## fmp46 – Putative redox protein fmp46, mitochondrial in Schizosaccharomyces pombe

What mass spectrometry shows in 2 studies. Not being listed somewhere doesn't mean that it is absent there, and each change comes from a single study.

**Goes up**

phosphate-free medium for 4 h vs before starvation — Schizosaccharomyces pombe whole-cell lysates — 2.4x
phosphate-free medium for 8 h vs before starvation — Schizosaccharomyces pombe whole-cell lysates — 4.6x
phosphate-free medium for 12 h vs before starvation — Schizosaccharomyces pombe whole-cell lysates — 5.7x
phosphate-free medium for 24 h vs before starvation — Schizosaccharomyces pombe whole-cell lysates — 8.6x
phosphate starvation for 12 h vs phosphate-replete medium — culture medium of Schizosaccharomyces pombe cells grown in defined synthetic medium for 12 h — quantified only in phosphate-starved (n=3)